## Equus caballus Frataxin, mitochondrial (FXN)

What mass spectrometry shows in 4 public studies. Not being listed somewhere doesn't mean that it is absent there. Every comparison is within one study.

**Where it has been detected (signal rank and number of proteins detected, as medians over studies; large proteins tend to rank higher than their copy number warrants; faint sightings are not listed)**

left ventricle; no. 1800 of 3600 (2 studies, 1300 to 2300)
common digital extensor tendon; no. 2000 of 3800 (1 study)
right atrium; no. 2000 of 3900 (2 studies, 1600 to 2400)
deep digital flexor tendon; no. 2000 of 3900 (1 study)
superficial digital flexor tendon; no. 2200 of 4600 (1 study)
right ventricle; no. 2200 of 4600 (1 study)
left atrium; no. 1900 of 3100 (3 studies, 1500 to 2200)